Arabidopsis thaliana At3g20800 – Cell differentiation protein RCD1 homolog [AT3G20800]

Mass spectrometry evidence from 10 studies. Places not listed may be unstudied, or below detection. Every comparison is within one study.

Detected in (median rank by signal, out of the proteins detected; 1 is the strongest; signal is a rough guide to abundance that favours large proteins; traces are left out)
* root	#2400 of 7600 (3 studies, 2400 to 2800)
* seedling	#3200 of 6100 (3 studies, 2800 to 4200)
* whole plant	#3600 of 6500 (3 studies, 2400 to 4100)
* shoot	#3800 of 6100 (2 studies, 3700 to 3800)

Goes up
* leaves of 28-day-old Arabidopsis thaliana plants | pNHP1 line vs wild type | 6.7x (n=3)
* leaves of 28-day-old Arabidopsis thaliana plants | pNHP2 line vs wild type | 6.8x (n=3)

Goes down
* Arabidopsis thaliana Col-0 plants | carbon starvation vs control with carbon | 1.9x (n=4)
* Arabidopsis thaliana plants | nitrogen starvation vs control with nitrogen, in atg5 knockout | 2.5x (n=4)

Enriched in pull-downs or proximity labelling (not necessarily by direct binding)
* streptavidin pull-downs of biotinylated proteins from 4-day-old Arabidopsis thaliana seedlings | PNET1-TurboID pull-down vs wild type | quantified only in PNET1-TurboID (n=2)